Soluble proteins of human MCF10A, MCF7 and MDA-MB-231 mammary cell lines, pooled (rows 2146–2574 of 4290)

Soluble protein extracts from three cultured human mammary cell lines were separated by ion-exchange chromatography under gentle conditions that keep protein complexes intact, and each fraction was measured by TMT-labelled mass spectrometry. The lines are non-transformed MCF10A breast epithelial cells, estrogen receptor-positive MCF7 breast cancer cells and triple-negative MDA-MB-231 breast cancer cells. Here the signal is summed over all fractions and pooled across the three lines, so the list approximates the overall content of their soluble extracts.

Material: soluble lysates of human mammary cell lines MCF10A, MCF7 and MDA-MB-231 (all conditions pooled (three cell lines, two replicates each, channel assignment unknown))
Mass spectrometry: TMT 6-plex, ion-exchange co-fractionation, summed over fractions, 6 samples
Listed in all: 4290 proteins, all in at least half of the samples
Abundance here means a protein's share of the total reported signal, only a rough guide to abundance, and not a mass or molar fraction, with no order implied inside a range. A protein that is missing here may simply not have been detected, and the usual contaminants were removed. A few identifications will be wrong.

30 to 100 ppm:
Symbol	Protein id	Name
ACP1	P24666	Low molecular weight phosphotyrosine protein phosphatase
AGFG2	O95081	Arf-GAP domain and FG repeat-containing protein 2
AGR3	Q8TD06	Anterior gradient protein 3
AKAP12	Q02952	A-kinase anchor protein 12
AKAP8	O43823	A-kinase anchor protein 8
ALAD	P13716	Delta-aminolevulinic acid dehydratase
ANAPC1	Q9H1A4	Anaphase-promoting complex subunit 1
ANK3	Q12955	Ankyrin-3
ANKRD2	Q9GZV1	Ankyrin repeat domain-containing protein 2
ARHGEF18	Q6ZSZ5	Rho guanine nucleotide exchange factor 18
ARL2	P36404	ADP-ribosylation factor-like protein 2
ARMC1	Q9NVT9	Armadillo repeat-containing protein 1
ARMC6	Q6NXE6	Armadillo repeat-containing protein 6
ARPIN	Q7Z6K5	Arpin
ASPSCR1	Q9BZE9	Tether containing UBX domain for GLUT4
ATXN7L3B	Q96GX2	Ataxin-7-like protein 3B
AVL9	Q8NBF6	Late secretory pathway protein AVL9 homolog
BABAM2	Q9NXR7	BRISC and BRCA1-A complex member 2
BASP1	P80723	Brain acid soluble protein 1
BAZ1A	Q9NRL2	Bromodomain adjacent to zinc finger domain protein 1A
BLVRB	P30043	Flavin reductase (NADPH)
BRCC3	P46736	Lys-63-specific deubiquitinase BRCC36
BRD8	Q9H0E9	Bromodomain-containing protein 8
BTD	P43251	Biotinidase
CALCOCO2	Q13137	Calcium-binding and coiled-coil domain-containing protein 2
CARS2	Q9HA77	Probable cysteine--tRNA ligase, mitochondrial
CASC3	O15234	Protein CASC3
CCDC134	Q9H6E4	Coiled-coil domain-containing protein 134
CCDC50	Q8IVM0	Coiled-coil domain-containing protein 50
CCNT1	O60563	Cyclin-T1
CCZ1/CCZ1B	P86791	Vacuolar fusion protein CCZ1 homolog
CDK9	P50750	Cyclin-dependent kinase 9
CHD8	Q9HCK8	Chromodomain-helicase-DNA-binding protein 8
CHMP1B	Q7LBR1	Charged multivesicular body protein 1b
CHN1	P15882	N-chimaerin
CLEC16A	Q2KHT3	Protein CLEC16A
CMAS	Q8NFW8	N-acylneuraminate cytidylyltransferase
CPS1	P31327	Carbamoyl-phosphate synthase [ammonia], mitochondrial
CRK	P46108	Adapter molecule crk
CRTAP	O75718	Cartilage-associated protein
CTBP1	Q13363	C-terminal-binding protein 1
CUX1	P39880	Homeobox protein cut-like 1
DBI	P07108	Acyl-CoA-binding protein
DBT	P11182	Lipoamide acyltransferase component of branched-chain alpha-keto acid dehydrogenase complex, mitochondrial
DCTN3	O75935	Dynactin subunit 3
DCXR	Q7Z4W1	L-xylulose reductase
DDAH2	O95865	Putative hydrolase DDAH2
DDR1	Q08345	Epithelial discoidin domain-containing receptor 1
DNM1	Q05193	Dynamin-1
DPYSL5	Q9BPU6	Dihydropyrimidinase-related protein 5
DTWD1	Q8N5C7	tRNA-uridine aminocarboxypropyltransferase 1
EDC4	Q6P2E9	Enhancer of mRNA-decapping protein 4
EPHX2	P34913	Bifunctional epoxide hydrolase 2
EPM2AIP1	Q7L775	EPM2A-interacting protein 1
ERI3	O43414	ERI1 exoribonuclease 3
ETHE1	O95571	Persulfide dioxygenase ETHE1, mitochondrial
EXOC6B	Q9Y2D4	Exocyst complex component 6B
FANCI	Q9NVI1	Fanconi anemia group I protein
FAU	P62861	Ubiquitin-like FUBI-ribosomal protein eS30 fusion protein
FBP2	O00757	Fructose-1,6-bisphosphatase isozyme 2
FILIP1L	Q4L180	Filamin A-interacting protein 1-like
FIP1L1	Q6UN15	Pre-mRNA 3'-end-processing factor FIP1
FUCA1	P04066	Tissue alpha-L-fucosidase
GABARAP	O95166	Gamma-aminobutyric acid receptor-associated protein
GALM	Q96C23	Galactose mutarotase
GMPR	P36959	GMP reductase 1
GPRIN1	Q7Z2K8	G protein-regulated inducer of neurite outgrowth 1
GRK2	P25098	Beta-adrenergic receptor kinase 1
GRN	P28799	Progranulin
GSK3A	P49840	Glycogen synthase kinase-3 alpha
GTF2H1	P32780	General transcription factor IIH subunit 1
H6PD	O95479	GDH/6PGL endoplasmic bifunctional protein
HACL1	Q9UJ83	2-hydroxyacyl-CoA lyase 1
HOOK3	Q86VS8	Protein Hook homolog 3
INTS14	Q96SY0	Integrator complex subunit 14
IPO4	Q8TEX9	Importin-4
IRAK4	Q9NWZ3	Interleukin-1 receptor-associated kinase 4
IRF2BPL	Q9H1B7	Probable E3 ubiquitin-protein ligase IRF2BPL
JUND	P17535	Transcription factor JunD
KIAA1217	Q5T5P2	Sickle tail protein homolog
KIF23	Q02241	Kinesin-like protein KIF23
KYAT1	Q16773	Kynurenine--oxoglutarate transaminase 1
L1RE1	Q9UN81	LINE-1 retrotransposable element ORF1 protein
LANCL2	Q9NS86	LanC-like protein 2
LRRC59	Q96AG4	Leucine-rich repeat-containing protein 59
LRSAM1	Q6UWE0	E3 ubiquitin-protein ligase LRSAM1
MAN2B1	O00754	Lysosomal alpha-mannosidase
MAP3K20	Q9NYL2	Mitogen-activated protein kinase kinase kinase 20
MAPK8	P45983	Mitogen-activated protein kinase 8
MAPRE3	Q9UPY8	Microtubule-associated protein RP/EB family member 3
MARCKSL1	P49006	MARCKS-related protein
MBD2	Q9UBB5	Methyl-CpG-binding domain protein 2
MECP2	P51608	Methyl-CpG-binding protein 2
MFAP1	P55081	Microfibrillar-associated protein 1
MOV10	Q9HCE1	Helicase MOV-10
MRPL1	Q9BYD6	Large ribosomal subunit protein uL1m
MRPL54	Q6P161	Large ribosomal subunit protein mL54
MSRB2	Q9Y3D2	Methionine-R-sulfoxide reductase B2, mitochondrial
MSTO1	Q9BUK6	Protein misato homolog 1
MYO1B	O43795	Unconventional myosin-Ib
NADK2	Q4G0N4	NAD kinase 2, mitochondrial
NDRG3	Q9UGV2	Protein NDRG3
NF2	P35240	Merlin
NFYB	P25208	Nuclear transcription factor Y subunit beta
NSMAF	Q92636	Protein FAN
NT5C	Q8TCD5	5'(3')-deoxyribonucleotidase, cytosolic type
NUCB1	Q02818	Nucleobindin-1
NUDT1	P36639	Oxidized purine nucleoside triphosphate hydrolase
NUDT2	P50583	Bis(5'-nucleosyl)-tetraphosphatase [asymmetrical]
NUP85	Q9BW27	Nuclear pore complex protein Nup85
NXF1	Q9UBU9	Nuclear RNA export factor 1
OXSM	Q9NWU1	3-oxoacyl-[acyl-carrier-protein] synthase, mitochondrial
PCBP3	P57721	Poly(rC)-binding protein 3
PFKM	P08237	ATP-dependent 6-phosphofructokinase, muscle type
PHACTR2	O75167	Phosphatase and actin regulator 2
PHACTR4	Q8IZ21	Phosphatase and actin regulator 4
PHPT1	Q9NRX4	14 kDa phosphohistidine phosphatase
PHYH	O14832	Phytanoyl-CoA dioxygenase, peroxisomal
PIK3CA	P42336	Phosphatidylinositol 4,5-bisphosphate 3-kinase catalytic subunit alpha isoform
PLBD2	Q8NHP8	Putative phospholipase B-like 2
PLCG2	P16885	1-phosphatidylinositol 4,5-bisphosphate phosphodiesterase gamma-2
PLRG1	O43660	Pleiotropic regulator 1
POLR1A	O95602	DNA-directed RNA polymerase I subunit RPA1
POLR1E	Q9GZS1	DNA-directed RNA polymerase I subunit RPA49
POU2F1	P14859	POU domain, class 2, transcription factor 1
PPP1R21	Q6ZMI0	Protein phosphatase 1 regulatory subunit 21
PRRC2B	Q5JSZ5	Protein PRRC2B
PSMB8	P28062	Proteasome subunit beta type-8
PTBP3	O95758	Polypyrimidine tract-binding protein 3
RAB12	Q6IQ22	Ras-related protein Rab-12
RAB35	Q15286	Ras-related protein Rab-35
RABGGTB	P53611	Geranylgeranyl transferase type-2 subunit beta
RABIF	P47224	Guanine nucleotide exchange factor MSS4
RASA3	Q14644	Ras GTPase-activating protein 3
RBM4	Q9BWF3	RNA-binding protein 4
REPS1	Q96D71	RalBP1-associated Eps domain-containing protein 1
RIOK1	Q9BRS2	Serine/threonine-protein kinase RIO1
RNF25	Q96BH1	E3 ubiquitin-protein ligase RNF25
RPUSD2	Q8IZ73	Pseudouridylate synthase RPUSD2
RRAGA/RRAGB	Q7L523	Ras-related GTP-binding protein A
RRP15	Q9Y3B9	RRP15-like protein
RSL1D1	O76021	Ribosomal L1 domain-containing protein 1
SAP30BP	Q9UHR5	SAP30-binding protein
SDCBP	O00560	Syntenin-1
SDF4	Q9BRK5	45 kDa calcium-binding protein
SELENOF	O60613	Selenoprotein F
SERF2	P84101	Small EDRK-rich factor 2
SH3PXD2B	A1X283	SH3 and PX domain-containing protein 2B
SMARCAD1	Q9H4L7	SWI/SNF-related matrix-associated actin-dependent regulator of chromatin subfamily A containing DEAD/H box 1
SNCG	O76070	Gamma-synuclein
SNRPE	P62304	Small nuclear ribonucleoprotein E
SNX17	Q15036	Sorting nexin-17
SOS1	Q07889	Son of sevenless homolog 1
SOX15	O60248	Transcription factor SOX-15
SRPK1	Q96SB4	SRSF protein kinase 1
STAG2	Q8N3U4	Cohesin subunit SA-2
STRN	O43815	Striatin
STXBP3	O00186	Syntaxin-binding protein 3
SUGP1	Q8IWZ8	SURP and G-patch domain-containing protein 1
SULT1A1/SULT1A2	P50225	Sulfotransferase 1A1
SUMO2	P61956	Small ubiquitin-related modifier 2
SYK	P43405	Tyrosine-protein kinase SYK
TBC1D13	Q9NVG8	TBC1 domain family member 13
TBC1D24	Q9ULP9	TBC1 domain family member 24
TFB2M	Q9H5Q4	Dimethyladenosine transferase 2, mitochondrial
THNSL1	Q8IYQ7	Threonine synthase-like 1
TLE1/TLE4	Q04724	Transducin-like enhancer protein 1
TNKS1BP1	Q9C0C2	182 kDa tankyrase-1-binding protein
TNPO2	O14787	Transportin-2
TOM1	O60784	Target of Myb1 membrane trafficking protein
TRA2B	P62995	Transformer-2 protein homolog beta
TRIP11	Q15643	Thyroid receptor-interacting protein 11
TTC39A	Q5SRH9	Tetratricopeptide repeat protein 39A
TTC9C	Q8N5M4	Tetratricopeptide repeat protein 9C
TUBA1C	Q9BQE3	Tubulin alpha-1C chain
UBE2C	O00762	Ubiquitin-conjugating enzyme E2 C
USP11	P51784	Ubiquitin carboxyl-terminal hydrolase 11
USP19	O94966	Ubiquitin carboxyl-terminal hydrolase 19
USP24	Q9UPU5	Ubiquitin carboxyl-terminal hydrolase 24
VPS4A	Q9UN37	Vacuolar protein sorting-associated protein 4A
WBP2	Q969T9	WW domain-binding protein 2
WDR48	Q8TAF3	WD repeat-containing protein 48
WRNIP1	Q96S55	ATPase WRNIP1
XPNPEP3	Q9NQH7	Xaa-Pro aminopeptidase 3
ZFAND1	Q8TCF1	AN1-type zinc finger protein 1
ZFAND6	Q6FIF0	AN1-type zinc finger protein 6
ZFYVE21	Q9BQ24	Zinc finger FYVE domain-containing protein 21
ZMYM2	Q9UBW7	Zinc finger MYM-type protein 2

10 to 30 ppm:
Gene	Accession	Name
AAGAB	Q6PD74	Alpha- and gamma-adaptin-binding protein p34
AAK1	Q2M2I8	AP2-associated protein kinase 1
AAR2	Q9Y312	Protein AAR2 homolog
ACADS	P16219	Short-chain specific acyl-CoA dehydrogenase, mitochondrial
ACP6	Q9NPH0	Lysophosphatidic acid phosphatase type 6
ACTR1B	P42025	Beta-centractin
ACYP1	P07311	Acylphosphatase-1
ACYP2	P14621	Acylphosphatase-2
ADIRF	Q15847	Adipogenesis regulatory factor
AFF4	Q9UHB7	AF4/FMR2 family member 4
AK3	Q9UIJ7	GTP:AMP phosphotransferase AK3, mitochondrial
AKAP8L	Q9ULX6	A-kinase anchor protein 8-like
ALKBH5	Q6P6C2	RNA demethylase ALKBH5
ANAPC5	Q9UJX4	Anaphase-promoting complex subunit 5
APIP	Q96GX9	Methylthioribulose-1-phosphate dehydratase
ARAP1	Q96P48	Arf-GAP with Rho-GAP domain, ANK repeat and PH domain-containing protein 1
ARFGEF2	Q9Y6D5	Brefeldin A-inhibited guanine nucleotide-exchange protein 2
ARFIP1	P53367	Arfaptin-1
ARHGEF2	Q92974	Rho guanine nucleotide exchange factor 2
ARL6IP4	Q66PJ3	ADP-ribosylation factor-like protein 6-interacting protein 4
ARMH3	Q5T2E6	Armadillo-like helical domain-containing protein 3
ATG3	Q9NT62	Ubiquitin-like-conjugating enzyme ATG3
ATP5F1E	P56381	ATP synthase F(1) complex subunit epsilon, mitochondrial
B3GLCT	Q6Y288	Beta-1,3-glucosyltransferase
BCAT1	P54687	Branched-chain-amino-acid aminotransferase, cytosolic
C11orf54	Q9H0W9	Ester hydrolase C11orf54
C5orf22	Q49AR2	UPF0489 protein C5orf22
C5orf24	Q7Z6I8	UPF0461 protein C5orf24
CAMSAP1	Q5T5Y3	Calmodulin-regulated spectrin-associated protein 1
CARHSP1	Q9Y2V2	Calcium-regulated heat-stable protein 1
CASK	O14936	Peripheral plasma membrane protein CASK
CCDC12	Q8WUD4	Coiled-coil domain-containing protein 12
CDK12	Q9NYV4	Cyclin-dependent kinase 12
CDK5RAP3	Q96JB5	CDK5 regulatory subunit-associated protein 3
CDKN1A	P38936	Cyclin-dependent kinase inhibitor 1
CENPF	P49454	Centromere protein F
CHAMP1	Q96JM3	Chromosome alignment-maintaining phosphoprotein 1
CHEK2	O96017	Serine/threonine-protein kinase Chk2
CHERP	Q8IWX8	Calcium homeostasis endoplasmic reticulum protein
CHRAC1	Q9NRG0	Chromatin accessibility complex protein 1
CIAO1	O76071	Probable cytosolic iron-sulfur protein assembly protein CIAO1
CLASP2	O75122	CLIP-associating protein 2
CLIC3	O95833	Chloride intracellular channel protein 3
CLIP2	Q9UDT6	CAP-Gly domain-containing linker protein 2
CLTA	P09496	Clathrin light chain A
CNOT1	A5YKK6	CCR4-NOT transcription complex subunit 1
CNOT3	O75175	CCR4-NOT transcription complex subunit 3
CNPY2	Q9Y2B0	Protein canopy homolog 2
COASY	Q13057	Bifunctional coenzyme A synthase
COBLL1	Q53SF7	Cordon-bleu protein-like 1
COG6	Q9Y2V7	Conserved oligomeric Golgi complex subunit 6
CRIPT	Q9P021	Cysteine-rich PDZ-binding protein
CRYL1	Q9Y2S2	Lambda-crystallin homolog
CTBS	Q01459	Di-N-acetylchitobiase
CTDP1	Q9Y5B0	RNA polymerase II subunit A C-terminal domain phosphatase
CTR9	Q6PD62	RNA polymerase-associated protein CTR9 homolog
CTSS	P25774	Cathepsin S
DAXX	Q9UER7	Death domain-associated protein 6
DCAF8	Q5TAQ9	DDB1- and CUL4-associated factor 8
DDX19B	Q9UMR2	ATP-dependent RNA helicase DDX19B
DDX59	Q5T1V6	Probable ATP-dependent RNA helicase DDX59
DNAJB4	Q9UDY4	DnaJ homolog subfamily B member 4
DYNLT1	P63172	Dynein light chain Tctex-type 1
EHBP1L1	Q8N3D4	EH domain-binding protein 1-like protein 1
EHMT1	Q9H9B1	Histone-lysine N-methyltransferase EHMT1
ELMO2	Q96JJ3	Engulfment and cell motility protein 2
ERI1	Q8IV48	3'-5' exoribonuclease 1
ESF1	Q9H501	ESF1 homolog
EXOC8	Q8IYI6	Exocyst complex component 8
EXOSC1	Q9Y3B2	Exosome complex component CSL4
FAM114A2	Q9NRY5	Protein FAM114A2
FAM83B	Q5T0W9	Protein FAM83B
FAM83H	Q6ZRV2	Protein FAM83H
FCHO2	Q0JRZ9	F-BAR domain only protein 2
FDX1	P10109	Adrenodoxin, mitochondrial
FTL	P02792	Ferritin light chain
GABPB1	Q06547	GA-binding protein subunit beta-1
GAK	O14976	Cyclin-G-associated kinase
GATAD2B	Q8WXI9	Transcriptional repressor p66-beta
GATB	O75879	Glutamyl-tRNA(Gln) amidotransferase subunit B, mitochondrial
GBA1	P04062	Lysosomal acid glucosylceramidase
GFER	P55789	FAD-linked sulfhydryl oxidase ALR
GMEB1	Q9Y692	Glucocorticoid modulatory element-binding protein 1
GNPDA2	Q8TDQ7	Glucosamine-6-phosphate deaminase 2
GPT2	Q8TD30	Alanine aminotransferase 2
GPX1	P07203	Glutathione peroxidase 1
GREB1	Q4ZG55	Protein GREB1
GRPEL2	Q8TAA5	GrpE protein homolog 2, mitochondrial
GSK3B	P49841	Glycogen synthase kinase-3 beta
GSTCD	Q8NEC7	Glutathione S-transferase C-terminal domain-containing protein
GSTM1	P09488	Glutathione S-transferase Mu 1
H1-10	Q92522	Histone H1.10
H2AX	P16104	Histone H2AX
HDAC6	Q9UBN7	Protein deacetylase HDAC6
HDDC2	Q7Z4H3	5'-deoxynucleotidase HDDC2
HECTD1	Q9ULT8	E3 ubiquitin-protein ligase HECTD1
HNRNPLL	Q8WVV9	Heterogeneous nuclear ribonucleoprotein L-like
HSPA13	P48723	Heat shock 70 kDa protein 13
HSPBP1	Q9NZL4	Hsp70-binding protein 1
INTS3	Q68E01	Integrator complex subunit 3
IRF2BP1	Q8IU81	Interferon regulatory factor 2-binding protein 1
IRF3	Q14653	Interferon regulatory factor 3
IRS1	P35568	Insulin receptor substrate 1
ITGB4	P16144	Integrin beta-4
ITPK1	Q13572	Inositol-tetrakisphosphate 1-kinase
KCTD12	Q96CX2	BTB/POZ domain-containing protein KCTD12
KIF15	Q9NS87	Kinesin-like protein KIF15
KIF3B	O15066	Kinesin-like protein KIF3B
LAMA3	Q16787	Laminin subunit alpha-3
LAMTOR3	Q9UHA4	Ragulator complex protein LAMTOR3
LARP4	Q71RC2	La-related protein 4
LEO1	Q8WVC0	RNA polymerase-associated protein LEO1
LIG3	P49916	DNA ligase 3
LPXN	O60711	Leupaxin
LTV1	Q96GA3	Protein LTV1 homolog
LUZP1	Q86V48	Leucine zipper protein 1
MAGED2	Q9UNF1	Melanoma-associated antigen D2
MARK2	Q7KZI7	Serine/threonine-protein kinase MARK2
MAZ	P56270	Myc-associated zinc finger protein
MECR	Q9BV79	Enoyl-[acyl-carrier-protein] reductase, mitochondrial
MEMO1	Q9Y316	Protein MEMO1
MIDEAS	Q6PJG2	Mitotic deacetylase-associated SANT domain protein
MINDY3	Q9H8M7	Ubiquitin carboxyl-terminal hydrolase MINDY-3
MLLT1	Q03111	Protein ENL
MOCS3	O95396	Adenylyltransferase and sulfurtransferase MOCS3
MPI	P34949	Mannose-6-phosphate isomerase
MRPL48	Q96GC5	Large ribosomal subunit protein mL48
MRPS22	P82650	Small ribosomal subunit protein mS22
MTIF3	Q9H2K0	Translation initiation factor IF-3, mitochondrial
MTPN	P58546	Myotrophin
MTRES1	Q9P0P8	Mitochondrial transcription rescue factor 1
NAPRT	Q6XQN6	Nicotinate phosphoribosyltransferase
NCOA3	Q9Y6Q9	Nuclear receptor coactivator 3
NCOA6	Q14686	Nuclear receptor coactivator 6
NEDD1	Q8NHV4	Protein NEDD1
NENF	Q9UMX5	Neudesin
NGLY1	Q96IV0	Peptide-N(4)-(N-acetyl-beta-glucosaminyl)asparagine amidase
NOMO1/NOMO3/NOMO2	Q15155	BOS complex subunit NOMO1
NTAN1	Q96AB6	Protein N-terminal asparagine amidohydrolase
NUDCD2	Q8WVJ2	NudC domain-containing protein 2
NUDT12	Q9BQG2	NAD-capped RNA hydrolase NUDT12
NUP160	Q12769	Nuclear pore complex protein Nup160
P4HTM	Q9NXG6	Transmembrane prolyl 4-hydroxylase
PACS1	Q6VY07	Phosphofurin acidic cluster sorting protein 1
PEA15	Q15121	Astrocytic phosphoprotein PEA-15
PELO	Q9BRX2	Protein pelota homolog
PGM2L1	Q6PCE3	Glucose 1,6-bisphosphate synthase
PHYKPL	Q8IUZ5	5-phosphohydroxy-L-lysine phospho-lyase
PKN2	Q16513	Serine/threonine-protein kinase N2
PNKP	Q96T60	Bifunctional polynucleotide phosphatase/kinase
POFUT1	Q9H488	GDP-fucose protein O-fucosyltransferase 1
POGLUT1	Q8NBL1	Protein O-glucosyltransferase 1
POLR3E	Q9NVU0	DNA-directed RNA polymerase III subunit RPC5
PPIL4	Q8WUA2	Peptidyl-prolyl cis-trans isomerase-like 4
PPM1H	Q9ULR3	Protein phosphatase 1H
PPP1CC	P36873	Serine/threonine-protein phosphatase PP1-gamma catalytic subunit
PPP1R2/PPP1R2B	P41236	Protein phosphatase inhibitor 2
PRP4K	Q13523	Serine/threonine-protein kinase PRP4 homolog
PRPF31	Q8WWY3	U4/U6 small nuclear ribonucleoprotein Prp31
PSMG3	Q9BT73	Proteasome assembly chaperone 3
PSTPIP2	Q9H939	Proline-serine-threonine phosphatase-interacting protein 2
PTMS	P20962	Parathymosin
PTPN12	Q05209	Tyrosine-protein phosphatase non-receptor type 12
QTRT1	Q9BXR0	Queuine tRNA-ribosyltransferase catalytic subunit 1
RAB2A	P61019	Ras-related protein Rab-2A
RABEP1	Q15276	Rab GTPase-binding effector protein 1
RABEPK	Q7Z6M1	Rab9 effector protein with kelch motifs
RBIS	Q8N0T1	Ribosomal biogenesis factor
RBKS	Q9H477	Ribokinase
RBM39	Q14498	RNA-binding protein 39
RBM47	A0AV96	RNA-binding protein 47
RFK	Q969G6	Riboflavin kinase
RIF1	Q5UIP0	Telomere-associated protein RIF1
RNF113A	O15541	E3 ubiquitin-protein ligase RNF113A
RNF123	Q5XPI4	E3 ubiquitin-protein ligase RNF123
ROBO1	Q9Y6N7	Roundabout homolog 1
RPL13	P26373	Large ribosomal subunit protein eL13
RPL22	P35268	Large ribosomal subunit protein eL22
RPL4	P36578	Large ribosomal subunit protein uL4
RPP40	O75818	Ribonuclease P protein subunit p40
RPS27/RPS27L	P42677	Small ribosomal subunit protein eS27
RYBP	Q8N488	RING1 and YY1-binding protein
SCEL	O95171	Sciellin
SCRIB	Q14160	Protein scribble homolog
SCYL2	Q6P3W7	SCY1-like protein 2
SEC16A	O15027	Protein transport protein Sec16A
SEH1L	Q96EE3	Nucleoporin SEH1
SEPHS2	Q99611	Selenide, water dikinase 2
SERPINA3	P01011	Alpha-1-antichymotrypsin
SERPINB9	P50453	Serpin B9
SETDB1	Q15047	Histone-lysine N-methyltransferase SETDB1
SH3BGRL	O75368	Adapter SH3BGRL
SHFL	Q9NUL5	Shiftless antiviral inhibitor of ribosomal frameshifting protein
SIRT5	Q9NXA8	NAD-dependent protein deacylase sirtuin-5, mitochondrial
SLC3A2	P08195	Amino acid transporter heavy chain SLC3A2
SLIRP	Q9GZT3	SRA stem-loop-interacting RNA-binding protein, mitochondrial
SMARCE1	Q969G3	SWI/SNF-related matrix-associated actin-dependent regulator of chromatin subfamily E member 1
SMCHD1	A6NHR9	Structural maintenance of chromosomes flexible hinge domain-containing protein 1
SMYD3	Q9H7B4	Histone-lysine N-methyltransferase SMYD3
SNU13	P55769	NHP2-like protein 1
SNX30	Q5VWJ9	Sorting nexin-30
SNX7	Q9UNH6	Sorting nexin-7
SON	P18583	Protein SON
SPAG1	Q07617	Sperm-associated antigen 1
SPATS2L	Q9NUQ6	SPATS2-like protein
SPRYD4	Q8WW59	SPRY domain-containing protein 4
SREK1	Q8WXA9	Splicing regulatory glutamine/lysine-rich protein 1
STAT2	P52630	Signal transducer and activator of transcription 2
STXBP1	P61764	Syntaxin-binding protein 1
SUDS3	Q9H7L9	Sin3 histone deacetylase corepressor complex component SDS3
SWT1	Q5T5J6	Transcriptional protein SWT1
TARS2	Q9BW92	Threonine--tRNA ligase, mitochondrial
TCEAL3	Q969E4	Transcription elongation factor A protein-like 3
TEAD1	P28347	Transcriptional enhancer factor TEF-1
TERF2IP	Q9NYB0	Telomeric repeat-binding factor 2-interacting protein 1
TLK2	Q86UE8	Serine/threonine-protein kinase tousled-like 2
TLN2	Q9Y4G6	Talin-2
TNS3	Q68CZ2	Tensin-3
TOM1L2	Q6ZVM7	TOM1-like protein 2
TOMM70	O94826	Mitochondrial import receptor subunit TOM70
TP53	P04637	Cellular tumor antigen p53
TRAPPC3	O43617	Trafficking protein particle complex subunit 3
TRMT1L	Q7Z2T5	tRNA (guanine(27)-N(2))-dimethyltransferase
TXNL4A	P83876	Thioredoxin-like protein 4A
UBE2T	Q9NPD8	Ubiquitin-conjugating enzyme E2 T
UBE2V2	Q15819	Ubiquitin-conjugating enzyme E2 variant 2
UBL5	Q9BZL1	Ubiquitin-like protein 5
UBXN6	Q9BZV1	UBX domain-containing protein 6
UFL1	O94874	E3 UFM1-protein ligase 1
UQCRC1	P31930	Cytochrome b-c1 complex subunit 1, mitochondrial
UQCRFS1	P47985	Cytochrome b-c1 complex subunit Rieske, mitochondrial
VAC14	Q08AM6	Protein VAC14 homolog
VPS25	Q9BRG1	Vacuolar protein-sorting-associated protein 25
WBP4	O75554	WW domain-binding protein 4
WDR73	Q6P4I2	Integrator complex assembly factor WDR73
XIAP	P98170	E3 ubiquitin-protein ligase XIAP
ZC3H11A	O75152	Zinc finger CCCH domain-containing protein 11A
ZNF217	O75362	Zinc finger protein 217
ZNF384	Q8TF68	Zinc finger protein 384
ZNF706	Q9Y5V0	Zinc finger protein 706
ZYX	Q15942	Zyxin